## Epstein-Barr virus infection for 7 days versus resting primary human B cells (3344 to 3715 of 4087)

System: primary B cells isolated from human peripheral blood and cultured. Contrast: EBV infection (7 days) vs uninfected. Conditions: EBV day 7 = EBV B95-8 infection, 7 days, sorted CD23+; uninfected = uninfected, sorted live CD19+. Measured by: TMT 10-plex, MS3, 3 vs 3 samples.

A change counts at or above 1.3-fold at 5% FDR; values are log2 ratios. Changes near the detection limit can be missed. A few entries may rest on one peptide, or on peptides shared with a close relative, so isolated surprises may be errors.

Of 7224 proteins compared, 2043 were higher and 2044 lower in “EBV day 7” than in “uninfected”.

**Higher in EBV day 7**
OCIA domain-containing protein 2 (OCIAD2): +0.6, 3/3 agree; Ubiquitin-protein ligase E3C (UBE3C): +0.6, 3/3 agree; Notchless protein homolog 1 (NLE1): +0.6, 3/3 agree; HEAT repeat-containing protein 1 (HEATR1): +0.6, 3/3 agree; Cytoplasmic 60S subunit biogenesis factor ZNF622 (ZNF622): +0.6, 3/3 agree; E3 ubiquitin-protein ligase SHPRH (SHPRH): +0.6, 3/3 agree; Small ribosomal subunit protein eS10 (RPS10): +0.6, 3/3 agree; Inositol polyphosphate-4-phosphatase type I A (INPP4A): +0.6, 3/3 agree; TRAF-type zinc finger domain-containing protein 1 (TRAFD1): +0.6, 3/3 agree; Gamma-glutamylcyclotransferase (GGCT): +0.6, 3/3 agree; Mini-chromosome maintenance complex-binding protein (MCMBP): +0.6, 3/3 agree; Protein OS-9 (OS9): +0.6, 3/3 agree; Ribosomal protein uL30-like (RPL7L1): +0.6, 3/3 agree; E3 ubiquitin-protein ligase CHIP (STUB1): +0.6, 3/3 agree; 40S ribosomal protein S15 (RPS15): +0.6, 3/3 agree; Torsin-1A-interacting protein 2 (TOR1AIP2): +0.6, 3/3 agree; Glycerophosphocholine phosphodiesterase GPCPD1 (GPCPD1): +0.6, 3/3 agree; tRNA (guanine(26)-N(2))-dimethyltransferase (TRMT1): +0.6, 3/3 agree; Major vault protein (MVP): +0.6, 3/3 agree; Heat shock cognate 71 kDa protein (HSPA8): +0.6, 3/3 agree; mRNA turnover protein 4 homolog (MRTO4): +0.6, 3/3 agree; RRP12-like protein (RRP12): +0.6, 3/3 agree; MIT domain-containing protein 1 (MITD1): +0.6, 3/3 agree; E3 ubiquitin-protein ligase HERC2 (HERC2): +0.6, 3/3 agree; Tudor domain-containing protein 3 (TDRD3): +0.6, 3/3 agree; Staphylococcal nuclease domain-containing protein 1 (SND1): +0.6, 3/3 agree; Nondiscriminating glutamyl-tRNA synthetase EARS2, mitochondrial (EARS2): +0.6, 3/3 agree; N-myc-interactor (NMI): +0.6, 3/3 agree; Calumenin (CALU): +0.6, 3/3 agree; DNA-directed RNA polymerase I subunit RPA2 (POLR1B): +0.6, 3/3 agree.
Protein CLEC16A (CLEC16A): +0.6, 3/3 agree; Transcription factor Gibbin (AHDC1): +0.6, 3/3 agree; MAP7 domain-containing protein 3 (MAP7D3): +0.6, 3/3 agree; Sideroflexin-1 (SFXN1): +0.6, 3/3 agree; Vacuolar ATPase assembly protein VMA12 (VMA12): +0.6, 3/3 agree; Ankyrin repeat and LEM domain-containing protein 2 (ANKLE2): +0.6, 3/3 agree; Paladin (PALD1): +0.6, 3/3 agree; Ubiquitin-conjugating enzyme E2 J1 (UBE2J1): +0.6, 3/3 agree; Calnexin (CANX): +0.6, 3/3 agree; Small ribosomal subunit protein uS15 (RPS13): +0.6, 3/3 agree; Ubiquitin carboxyl-terminal hydrolase 10 (USP10): +0.5, 3/3 agree; Large ribosomal subunit protein uL23 (RPL23A): +0.5, 3/3 agree; ESF1 homolog (ESF1): +0.5, 3/3 agree; Diacylglycerol kinase zeta (DGKZ): +0.5, 3/3 agree; Large ribosomal subunit protein uL15m (MRPL15): +0.5, 3/3 agree; Ankyrin repeat domain-containing protein 27 (ANKRD27): +0.5, 3/3 agree; HAUS augmin-like complex subunit 6 (HAUS6): +0.5, 3/3 agree; Volume-regulated anion channel subunit LRRC8D (LRRC8D): +0.5, 3/3 agree; Gem-associated protein 5 (GEMIN5): +0.5, 3/3 agree; Ubiquitin carboxyl-terminal hydrolase isozyme L3 (UCHL3): +0.5, 3/3 agree; Dynamin-1-like protein (DNM1L): +0.5, 3/3 agree; ER membrane protein complex subunit 2 (EMC2): +0.5, 3/3 agree; FACT complex subunit SSRP1 (SSRP1): +0.5, 3/3 agree; WW domain-binding protein 4 (WBP4): +0.5, 3/3 agree; Leucine--tRNA ligase, cytoplasmic (LARS1): +0.5, 3/3 agree; Large ribosomal subunit protein eL18 (RPL18): +0.5, 3/3 agree; General transcription factor 3C polypeptide 5 (GTF3C5): +0.5, 3/3 agree; tRNA-specific adenosine deaminase 2 (ADAT2): +0.5, 3/3 agree; NFX1-type zinc finger-containing protein 1 (ZNFX1): +0.5, 3/3 agree; Ankyrin repeat and KH domain-containing protein 1 (ANKHD1): +0.5, 3/3 agree.
Large ribosomal subunit protein uL22m (MRPL22): +0.5, 3/3 agree; Exportin-T (XPOT): +0.5, 3/3 agree; Prefoldin subunit 2 (PFDN2): +0.5, 3/3 agree; Dolichyl-diphosphooligosaccharide--protein glycosyltransferase subunit MAGT1 (MAGT1): +0.5, 3/3 agree; Patatin-like phospholipase domain-containing protein 4 (PNPLA4): +0.5, 3/3 agree; Cyclin-dependent kinase 9 (CDK9): +0.5, 3/3 agree; Serine/threonine-protein kinase tousled-like 1 (TLK1): +0.5, 3/3 agree; RecQ-like DNA helicase BLM (BLM): +0.5, 3/3 agree; Synapse-associated protein 1 (SYAP1): +0.5, 3/3 agree; Calcium-binding and coiled-coil domain-containing protein 2 (CALCOCO2): +0.5, 3/3 agree; Galectin-8 (LGALS8): +0.5, 3/3 agree; Telomerase-binding protein EST1A (SMG6): +0.5, 3/3 agree; Vesicle-associated membrane protein-associated protein A (VAPA): +0.5, 3/3 agree; DENN domain-containing protein 5A (DENND5A): +0.5, 3/3 agree; Ribosome biogenesis protein BOP1 (BOP1): +0.5, 3/3 agree; Large ribosomal subunit protein eL22 (RPL22): +0.5, 3/3 agree; Peptidyl-prolyl cis-trans isomerase FKBP5 (FKBP5): +0.5, 3/3 agree; Nuclear receptor corepressor 2 (NCOR2): +0.5, 3/3 agree; Large ribosomal subunit protein uL23m (MRPL23): +0.5, 3/3 agree; Sorting nexin-19 (SNX19): +0.5, 3/3 agree; AP-3 complex subunit sigma-1 (AP3S1): +0.5, 3/3 agree; MTOR-associated protein MEAK7 (MEAK7): +0.5, 3/3 agree; Non-selective voltage-gated ion channel VDAC1 (VDAC1): +0.5, 3/3 agree; Large ribosomal subunit protein eL21 (RPL21): +0.5, 3/3 agree; Small ribosomal subunit protein uS5 (RPS2): +0.5, 3/3 agree; Eukaryotic translation initiation factor 4 gamma 3 (EIF4G3): +0.5, 3/3 agree; Mediator of RNA polymerase II transcription subunit 15 (MED15): +0.5, 3/3 agree; Tyrosyl-DNA phosphodiesterase 2 (TDP2): +0.5, 3/3 agree; Sodium/hydrogen exchanger 1 (SLC9A1): +0.5, 3/3 agree; Septin-11 (SEPTIN11): +0.5, 3/3 agree.
Endoplasmic reticulum transmembrane helix translocase (ATP13A1): +0.5, 3/3 agree; Integrator complex subunit 13 (INTS13): +0.5, 3/3 agree; RNA-binding protein FXR1 (FXR1): +0.5, 3/3 agree; Large ribosomal subunit protein eL29 (RPL29): +0.5, 3/3 agree; E3 ubiquitin-protein transferase MAEA (MAEA): +0.5, 3/3 agree; E3 ubiquitin-protein ligase LRSAM1 (LRSAM1): +0.5, 3/3 agree; U3 small nucleolar RNA-associated protein 14 homolog A (UTP14A): +0.5, 3/3 agree; Zinc finger CCCH domain-containing protein 8 (ZC3H8): +0.5, 3/3 agree; Zinc finger CCCH domain-containing protein 7A (ZC3H7A): +0.5, 3/3 agree; D-2-hydroxyglutarate dehydrogenase, mitochondrial (D2HGDH): +0.5, 3/3 agree; Zinc finger CCHC domain-containing protein 9 (ZCCHC9): +0.5, 3/3 agree; Zinc finger HIT domain-containing protein 3 (ZNHIT3): +0.5, 3/3 agree; Tubulin beta-4B chain (TUBB4B): +0.5, 3/3 agree; Lysophosphatidylserine lipase ABHD12 (ABHD12): +0.5, 3/3 agree; DNA topoisomerase 3-beta-1 (TOP3B): +0.5, 3/3 agree; Large ribosomal subunit protein uL3 (RPL3): +0.5, 3/3 agree; Glycerophosphodiester phosphodiesterase 1 (GDE1): +0.5, 3/3 agree; tRNA (guanosine(18)-2'-O)-methyltransferase TARBP1 (TARBP1): +0.5, 3/3 agree; SOSS complex subunit B1 (NABP2): +0.5, 3/3 agree; Alpha-2-macroglobulin receptor-associated protein (LRPAP1): +0.5, 3/3 agree; Polycomb group RING finger protein 6 (PCGF6): +0.5, 3/3 agree; Ran-binding protein 10 (RANBP10): +0.5, 3/3 agree; Large ribosomal subunit protein mL43 (MRPL43): +0.5, 3/3 agree; Serine/threonine-protein phosphatase 6 regulatory subunit 3 (PPP6R3): +0.5, 3/3 agree; Large ribosomal subunit protein uL10 (RPLP0): +0.5, 3/3 agree; Large ribosomal subunit protein uL18 (RPL5): +0.5, 3/3 agree; Target of EGR1 protein 1 (TOE1): +0.5, 3/3 agree; Small ribosomal subunit protein uS4 (RPS9): +0.5, 3/3 agree; FACT complex subunit SPT16 (SUPT16H): +0.5, 3/3 agree; 60S ribosomal export protein NMD3 (NMD3): +0.5, 3/3 agree.
Leucine-rich repeat-containing protein 40 (LRRC40): +0.5, 3/3 agree; Transforming acidic coiled-coil-containing protein 2 (TACC2): +0.5, 3/3 agree; SWI/SNF-related matrix-associated actin-dependent regulator of chromatin subfamily E member 1-related (HMG20B): +0.5, 3/3 agree; Large ribosomal subunit protein uL3m (MRPL3): +0.5, 3/3 agree; Hypoxanthine-guanine phosphoribosyltransferase (HPRT1): +0.5, 3/3 agree; Large ribosomal subunit protein eL38 (RPL38): +0.5, 3/3 agree; Prefoldin subunit 6 (PFDN6): +0.5, 3/3 agree; StAR-related lipid transfer protein 9 (STARD9): +0.5, 3/3 agree; Heme oxygenase 2 (HMOX2): +0.5, 3/3 agree; Developmentally-regulated GTP-binding protein 1 (DRG1): +0.5, 3/3 agree; Huntingtin (HTT): +0.5, 3/3 agree; Abscission/NoCut checkpoint regulator (ZFYVE19): +0.5, 3/3 agree; YEATS domain-containing protein 2 (YEATS2): +0.5, 3/3 agree; Importin subunit alpha-7 (KPNA6): +0.5, 3/3 agree; Nucleophosmin (NPM1): +0.5, 3/3 agree; Large ribosomal subunit protein mL51 (MRPL51): +0.5, 3/3 agree; 5-cytosine rRNA methyltransferase NSUN4 (NSUN4): +0.5, 3/3 agree; Phosphoglycerate mutase 1 (PGAM1): +0.5, 3/3 agree; Large ribosomal subunit protein uL2 (RPL8): +0.5, 3/3 agree; Inositol hexakisphosphate kinase 1 (IP6K1): +0.5, 3/3 agree; AN1-type zinc finger protein 1 (ZFAND1): +0.5, 3/3 agree; Anaphase-promoting complex subunit 1 (ANAPC1): +0.5, 3/3 agree; Adenosylhomocysteinase (AHCY): +0.5, 3/3 agree; Armadillo repeat-containing X-linked protein 3 (ARMCX3): +0.5, 3/3 agree; Small ribosomal subunit protein eS4, Y isoform 1 (RPS4Y1): +0.5, 3/3 agree; Lysosomal protective protein (CTSA): +0.5, 3/3 agree; RING1 and YY1-binding protein (RYBP): +0.5, 3/3 agree; Vesicular integral-membrane protein VIP36 (LMAN2): +0.5, 3/3 agree; Nucleolar complex protein 4 homolog (NOC4L): +0.5, 3/3 agree; Proteasome activator complex subunit 4 (PSME4): +0.5, 3/3 agree.
Elongation factor G, mitochondrial (GFM1): +0.5, 3/3 agree; Mitochondrial proton/calcium exchanger protein (LETM1): +0.5, 3/3 agree; Signal transducer and activator of transcription 3 (STAT3): +0.5, 3/3 agree; Large ribosomal subunit protein uL29 (RPL35): +0.5, 3/3 agree; Transducin beta-like protein 3 (TBL3): +0.5, 3/3 agree; ATP-binding cassette sub-family C member 4 (ABCC4): +0.5, 3/3 agree; Cyclin-H (CCNH): +0.5, 3/3 agree; Ribonuclease P protein subunit p30 (RPP30): +0.5, 3/3 agree; Valine--tRNA ligase, mitochondrial (VARS2): +0.5, 3/3 agree; ATP-dependent DNA helicase Q5 (RECQL5): +0.5, 3/3 agree; Acyl-CoA-binding domain-containing protein 6 (ACBD6): +0.5, 3/3 agree; Erlin-2 (ERLIN2): +0.5, 3/3 agree; Small ribosomal subunit protein mS27 (MRPS27): +0.5, 3/3 agree; Omega-amidase NIT2 (NIT2): +0.5, 3/3 agree; Protein FAM234A (FAM234A): +0.5, 3/3 agree; ATP-binding cassette sub-family D member 3 (ABCD3): +0.5, 3/3 agree; Small ribosomal subunit protein eS28 (RPS28): +0.5, 3/3 agree; Pyridoxine-5'-phosphate oxidase (PNPO): +0.5, 3/3 agree; Sterol regulatory element-binding protein 2 (SREBF2): +0.5, 3/3 agree; Large subunit GTPase 1 homolog (LSG1): +0.5, 3/3 agree; Zinc finger protein 654 (ZNF654): +0.5, 3/3 agree; DCN1-like protein 5 (DCUN1D5): +0.5, 3/3 agree; Proteasome activator complex subunit 2 (PSME2): +0.5, 3/3 agree; Caspase-3 (CASP3): +0.5, 3/3 agree; Integrator complex subunit 11 (INTS11): +0.5, 3/3 agree; Large ribosomal subunit protein eL30 (RPL30): +0.5, 3/3 agree; Ribosome quality control complex subunit NEMF (NEMF): +0.5, 3/3 agree; RNA-binding motif protein, X-linked 2 (RBMX2): +0.5, 3/3 agree; DIS3-like exonuclease 2 (DIS3L2): +0.5, 3/3 agree; Large ribosomal subunit protein eL34 (RPL34): +0.5, 3/3 agree.
COMM domain-containing protein 1 (COMMD1): +0.5, 3/3 agree; Poly(A)-specific ribonuclease PARN (PARN): +0.5, 3/3 agree; ADP/ATP translocase 3 (SLC25A6): +0.5, 3/3 agree; c-Myc-binding protein (MYCBP): +0.5, 3/3 agree; Small ribosomal subunit protein eS1 (RPS3A): +0.5, 3/3 agree; Ribosomal RNA-processing protein 7 homolog A (RRP7A): +0.5, 3/3 agree.

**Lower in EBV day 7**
Homeobox-containing protein 1 (HMBOX1): -0.5, 3/3 agree; Spindlin-1 (SPIN1): -0.5, 3/3 agree; NADH dehydrogenase [ubiquinone] 1 alpha subcomplex subunit 12 (NDUFA12): -0.5, 3/3 agree; Dedicator of cytokinesis protein 9 (DOCK9): -0.5, 3/3 agree; Zinc finger CCHC domain-containing protein 17 (ZCCHC17): -0.5, 3/3 agree; AP-5 complex subunit mu-1 (AP5M1): -0.5, 3/3 agree; Bromodomain-containing protein 8 (BRD8): -0.5, 3/3 agree; BSD domain-containing protein 1 (BSDC1): -0.5, 2/2 agree; Plexin-C1 (PLXNC1): -0.5, 3/3 agree; Hydroxyacyl-coenzyme A dehydrogenase, mitochondrial (HADH): -0.5, 3/3 agree; Probable JmjC domain-containing histone demethylation protein 2C (JMJD1C): -0.5, 3/3 agree; Ras-related protein Rab-43 (RAB43): -0.5, 3/3 agree; NBAS subunit of NRZ tethering complex (NBAS): -0.5, 3/3 agree; 5-formyltetrahydrofolate cyclo-ligase (MTHFS): -0.5, 3/3 agree; WD repeat-containing protein 5 (WDR5): -0.5, 3/3 agree; DENN domain-containing protein 1C (DENND1C): -0.5, 3/3 agree; NADH dehydrogenase [ubiquinone] 1 beta subcomplex subunit 8, mitochondrial (NDUFB8): -0.5, 3/3 agree; Crk-like protein (CRKL): -0.5, 3/3 agree; Tropomodulin-3 (TMOD3): -0.5, 3/3 agree; Exocyst complex component 6 (EXOC6): -0.5, 3/3 agree; Ubiquitin-conjugating enzyme E2 Z (UBE2Z): -0.5, 3/3 agree; 2-oxoisovalerate dehydrogenase subunit alpha, mitochondrial (BCKDHA): -0.5, 3/3 agree.
Inositol 1,4,5-trisphosphate-gated calcium channel ITPR3 (ITPR3): -0.5, 3/3 agree; TBC1 domain family member 22A (TBC1D22A): -0.5, 3/3 agree; Cerebral cavernous malformations 2 protein (CCM2): -0.5, 3/3 agree; NADH dehydrogenase [ubiquinone] 1 alpha subcomplex subunit 10, mitochondrial (NDUFA10): -0.5, 3/3 agree; Integrin-linked kinase-associated serine/threonine phosphatase 2C (ILKAP): -0.5, 3/3 agree; 2-aminoethanethiol dioxygenase (ADO): -0.5, 3/3 agree; Cell cycle and apoptosis regulator protein 2 (CCAR2): -0.5, 3/3 agree; Vesicle transport protein USE1 (USE1): -0.5, 3/3 agree; Myelin basic protein (MBP): -0.5, 3/3 agree; Cell division cycle and apoptosis regulator protein 1 (CCAR1): -0.5, 3/3 agree; Helicase SRCAP (SRCAP): -0.5, 3/3 agree; Ribonuclease P protein subunit p25 (RPP25): -0.5, 2/2 agree; Protein BRICK1 (BRK1): -0.5, 3/3 agree; Nuclear pore membrane glycoprotein 210 (NUP210): -0.5, 3/3 agree; Serine/arginine-rich splicing factor 4 (SRSF4): -0.5, 3/3 agree; Transmembrane protein 201 (TMEM201): -0.5, 2/2 agree; COP9 signalosome complex subunit 5 (COPS5): -0.5, 3/3 agree; Adenosine 5'-monophosphoramidase HINT2 (HINT2): -0.5, 3/3 agree; Cyclin-G-associated kinase (GAK): -0.5, 3/3 agree; Rho GTPase-activating protein 1 (ARHGAP1): -0.5, 3/3 agree; Lipoamide acyltransferase component of branched-chain alpha-keto acid dehydrogenase complex, mitochondrial (DBT): -0.5, 3/3 agree; Vacuolar protein sorting-associated protein 53 homolog (VPS53): -0.5, 3/3 agree.
Deoxynucleotidyltransferase terminal-interacting protein 1 (DNTTIP1): -0.5, 3/3 agree; Sorting nexin-27 (SNX27): -0.5, 3/3 agree; AP-4 complex subunit sigma-1 (AP4S1): -0.5, 3/3 agree; Set1/Ash2 histone methyltransferase complex subunit ASH2 (ASH2L): -0.5, 3/3 agree; Valine--tRNA ligase (VARS1): -0.5, 3/3 agree; Max-binding protein MNT (MNT): -0.5, 3/3 agree; Telomeric repeat-binding factor 2-interacting protein 1 (TERF2IP): -0.5, 3/3 agree; Serine/threonine-protein kinase 3 (STK3): -0.5, 3/3 agree; Hormone-sensitive lipase (LIPE): -0.5, 3/3 agree; PR domain zinc finger protein 10 (PRDM10): -0.5, 3/3 agree; Cytoplasmic protein NCK2 (NCK2): -0.5, 3/3 agree; Paired amphipathic helix protein Sin3b (SIN3B): -0.5, 3/3 agree; F-box DNA helicase 1 (FBH1): -0.5, 3/3 agree; 28S rRNA (cytosine-C(5))-methyltransferase (NSUN5): -0.5, 3/3 agree; Ubiquitin-like modifier-activating enzyme 1 (UBA1): -0.5, 3/3 agree; Rapamycin-insensitive companion of mTOR (RICTOR): -0.5, 3/3 agree; GEM-interacting protein (GMIP): -0.5, 3/3 agree; Tyrosine-protein kinase JAK1 (JAK1): -0.5, 3/3 agree; Glucose-6-phosphate 1-dehydrogenase (G6PD): -0.5, 3/3 agree; WD repeat-containing protein 81 (WDR81): -0.5, 3/3 agree; Rap guanine nucleotide exchange factor 2 (RAPGEF2): -0.5, 3/3 agree; Centrosomal protein of 170 kDa (CEP170): -0.5, 3/3 agree.
Ras and Rab interactor 3 (RIN3): -0.5, 3/3 agree; Serine/arginine-rich splicing factor 7 (SRSF7): -0.5, 3/3 agree; Histone-lysine N-methyltransferase 2D (KMT2D): -0.5, 3/3 agree; High mobility group protein B2 (HMGB2): -0.5, 3/3 agree; Succinate--CoA ligase [ADP-forming] subunit beta, mitochondrial (SUCLA2): -0.5, 3/3 agree; Ubiquitin thioesterase OTUB1 (OTUB1): -0.5, 3/3 agree; Hypoxia-inducible factor 1-alpha inhibitor (HIF1AN): -0.5, 3/3 agree; Apoptosis inhibitor 5 (API5): -0.5, 3/3 agree; Ubiquitin carboxyl-terminal hydrolase 9X (USP9X): -0.5, 3/3 agree; Protein max (MAX): -0.5, 3/3 agree; Phosphatidylinositol 5-phosphate 4-kinase type-2 beta (PIP4K2B): -0.5, 3/3 agree; Leucyl-cystinyl aminopeptidase (LNPEP): -0.5, 3/3 agree; SLAIN motif-containing protein 2 (SLAIN2): -0.5, 3/3 agree; Tubulin-folding cofactor B (TBCB): -0.5, 3/3 agree; Microtubule-associated protein RP/EB family member 2 (MAPRE2): -0.5, 3/3 agree; Vacuolar protein sorting-associated protein 51 homolog (VPS51): -0.5, 3/3 agree; Pre-mRNA-processing factor 17 (CDC40): -0.5, 3/3 agree; Homocysteine-responsive endoplasmic reticulum-resident ubiquitin-like domain member 1 protein (HERPUD1): -0.5, 3/3 agree; Proteasome subunit beta type-4 (PSMB4): -0.5, 3/3 agree; Bromodomain-containing protein 9 (BRD9): -0.5, 3/3 agree; V-type proton ATPase subunit G 1 (ATP6V1G1): -0.5, 3/3 agree; Iron-sulfur cluster assembly 2 homolog, mitochondrial (ISCA2): -0.5, 3/3 agree.
Integrator complex subunit 5 (INTS5): -0.5, 3/3 agree; Bifunctional coenzyme A synthase (COASY): -0.5, 3/3 agree; DNA excision repair protein ERCC-5 (ERCC5): -0.5, 3/3 agree; Vacuolar protein sorting-associated protein 37B (VPS37B): -0.5, 3/3 agree; Protein phosphatase PTC7 homolog (PPTC7): -0.5, 3/3 agree; Core-binding factor subunit beta (CBFB): -0.5, 3/3 agree; Pre-mRNA-splicing factor RBM22 (RBM22): -0.5, 3/3 agree; Lactoylglutathione lyase (GLO1): -0.5, 3/3 agree; Structural maintenance of chromosomes protein 1A (SMC1A): -0.5, 3/3 agree; Golgin subfamily A member 3 (GOLGA3): -0.5, 3/3 agree; Protein VAC14 homolog (VAC14): -0.5, 3/3 agree; Exocyst complex component 7 (EXOC7): -0.5, 3/3 agree; DNA-directed RNA polymerase II subunit RPB1 (POLR2A): -0.5, 3/3 agree; BRISC and BRCA1-A complex member 2 (BABAM2): -0.5, 3/3 agree; Peroxiredoxin-6 (PRDX6): -0.5, 3/3 agree; 3-oxoacyl-[acyl-carrier-protein] synthase, mitochondrial (OXSM): -0.5, 3/3 agree; Protein-tyrosine kinase 2-beta (PTK2B): -0.5, 3/3 agree; S-adenosylhomocysteine hydrolase-like protein 1 (AHCYL1): -0.5, 3/3 agree; Asparaginyl-tRNA synthetase (NARS2): -0.5, 3/3 agree; Exocyst complex component 3 (EXOC3): -0.5, 3/3 agree; Clathrin interactor 1 (CLINT1): -0.5, 3/3 agree; Argininosuccinate lyase (ASL): -0.5, 3/3 agree.
Nuclear receptor-binding protein (NRBP1): -0.5, 3/3 agree; Terminal uridylyltransferase 4 (TUT4): -0.5, 3/3 agree; Histone acetyltransferase KAT6B (KAT6B): -0.5, 3/3 agree; General transcription and DNA repair factor IIH helicase/translocase subunit XPB (ERCC3): -0.5, 3/3 agree; Spatacsin (SPG11): -0.5, 3/3 agree; E3 ubiquitin-protein ligase ZFP91 (ZFP91): -0.5, 3/3 agree; SH2 domain-containing protein 3C (SH2D3C): -0.5, 3/3 agree; Phosphatidylinositol 3,4,5-trisphosphate 5-phosphatase 2 (INPPL1): -0.5, 3/3 agree; ATP synthase peripheral stalk subunit OSCP, mitochondrial (ATP5PO): -0.5, 3/3 agree; GTP:AMP phosphotransferase AK3, mitochondrial (AK3): -0.5, 3/3 agree; Nuclear factor NF-kappa-B p100 subunit (NFKB2): -0.5, 3/3 agree; Myotubularin-related protein 9 (MTMR9): -0.5, 3/3 agree; Glycylpeptide N-tetradecanoyltransferase 2 (NMT2): -0.5, 3/3 agree; Caspase-10 (CASP10): -0.5, 3/3 agree; Protein Dr1 (DR1): -0.5, 3/3 agree; U4/U6 small nuclear ribonucleoprotein Prp4 (PRPF4): -0.5, 3/3 agree; SR-related and CTD-associated factor 8 (SCAF8): -0.5, 3/3 agree; Dynactin subunit 1 (DCTN1): -0.5, 3/3 agree; COP9 signalosome complex subunit 1 (GPS1): -0.5, 3/3 agree; Platelet-activating factor acetylhydrolase IB subunit beta (PAFAH1B1): -0.5, 3/3 agree; Brefeldin A-inhibited guanine nucleotide-exchange protein 1 (ARFGEF1): -0.5, 3/3 agree; Male-specific lethal 1 homolog (MSL1): -0.5, 3/3 agree.
Protein phosphatase 1B (PPM1B): -0.5, 3/3 agree; Mitochondrial import inner membrane translocase subunit Tim10 (TIMM10): -0.5, 3/3 agree; E3 SUMO-protein ligase ZNF451 (ZNF451): -0.5, 3/3 agree; Nucleoporin SEH1 (SEH1L): -0.5, 3/3 agree; BRISC complex subunit Abraxas 2 (ABRAXAS2): -0.5, 3/3 agree; Rho GTPase-activating protein 30 (ARHGAP30): -0.5, 3/3 agree; Trafficking protein particle complex subunit 12 (TRAPPC12): -0.5, 3/3 agree; BTB/POZ domain-containing protein KCTD18 (KCTD18): -0.5, 3/3 agree; Nuclear cap-binding protein subunit 3 (NCBP3): -0.5, 3/3 agree; Exocyst complex component 2 (EXOC2): -0.5, 3/3 agree; tRNA (carboxymethyluridine(34)-5-O)-methyltransferase ALKBH8 (ALKBH8): -0.5, 3/3 agree; Carbonyl reductase [NADPH] 1 (CBR1): -0.5, 3/3 agree; Heterogeneous nuclear ribonucleoprotein H2 (HNRNPH2): -0.5, 3/3 agree; Inositol 1,4,5-triphosphate receptor associated 2 (IRAG2): -0.5, 3/3 agree; INO80 complex subunit B (INO80B): -0.5, 3/3 agree; U6 snRNA-associated Sm-like protein LSm4 (LSM4): -0.5, 3/3 agree; Phosphatidylinositol 4,5-bisphosphate 3-kinase catalytic subunit gamma isoform (PIK3CG): -0.5, 3/3 agree; WD40 repeat-containing protein SMU1 (SMU1): -0.5, 3/3 agree; Endonuclease 8-like 2 (NEIL2): -0.5, 3/3 agree; Cytospin-A (SPECC1L): -0.5, 3/3 agree; Aspartate--tRNA ligase, mitochondrial (DARS2): -0.5, 3/3 agree; Phosphatidylinositol 4,5-bisphosphate 3-kinase catalytic subunit alpha isoform (PIK3CA): -0.5, 3/3 agree.
Actin-like protein 6A (ACTL6A): -0.5, 3/3 agree; Ral GTPase-activating protein subunit alpha-1 (RALGAPA1): -0.5, 3/3 agree; Protein artemis (DCLRE1C): -0.5, 3/3 agree; RNA-binding motif protein, X chromosome (RBMX): -0.5, 3/3 agree; Cytochrome c oxidase subunit 5B, mitochondrial (COX5B): -0.5, 3/3 agree; Spermatid perinuclear RNA-binding protein (STRBP): -0.5, 3/3 agree; Transketolase (TKT): -0.5, 3/3 agree; E3 ubiquitin-protein ligase rififylin (RFFL): -0.5, 3/3 agree; WAS protein family homolog 2 (WASH2P): -0.5, 3/3 agree; E3 ubiquitin-protein ligase RNF123 (RNF123): -0.5, 3/3 agree; Probable E3 ubiquitin-protein ligase DTX2 (DTX2): -0.5, 3/3 agree; GRIP1-associated protein 1 (GRIPAP1): -0.5, 3/3 agree; Cytochrome c oxidase subunit 7B, mitochondrial (COX7B): -0.5, 3/3 agree; DDRGK domain-containing protein 1 (DDRGK1): -0.5, 3/3 agree; Adenosylhomocysteinase 3 (AHCYL2): -0.5, 3/3 agree; Transcription initiation factor TFIID subunit 6 (TAF6): -0.5, 3/3 agree; ER degradation-enhancing alpha-mannosidase-like protein 1 (EDEM1): -0.5, 3/3 agree; Epsin-1 (EPN1): -0.5, 3/3 agree; Peptidyl-prolyl cis-trans isomerase A (PPIA): -0.5, 3/3 agree; Heterogeneous nuclear ribonucleoprotein A3 (HNRNPA3): -0.5, 3/3 agree; Ras association domain-containing protein 5 (RASSF5): -0.5, 3/3 agree; SWI/SNF-related matrix-associated actin-dependent regulator of chromatin subfamily D member 1 (SMARCD1): -0.5, 3/3 agree.
Serine/threonine-protein phosphatase PP1-alpha catalytic subunit (PPP1CA): -0.5, 3/3 agree; Transcription factor BTF3 homolog 4 (BTF3L4): -0.5, 3/3 agree; Zinc finger CCCH domain-containing protein 3 (ZC3H3): -0.5, 3/3 agree; THO complex subunit 1 (THOC1): -0.5, 3/3 agree; Glycogenin-1 (GYG1): -0.5, 3/3 agree; Lipase maturation factor 2 (LMF2): -0.5, 3/3 agree; Transcription initiation factor TFIID subunit 9 (TAF9): -0.5, 3/3 agree; TSC22 domain family protein 4 (TSC22D4): -0.5, 3/3 agree; GMP reductase 2 (GMPR2): -0.5, 3/3 agree; Coiled-coil domain-containing protein 22 (CCDC22): -0.5, 3/3 agree.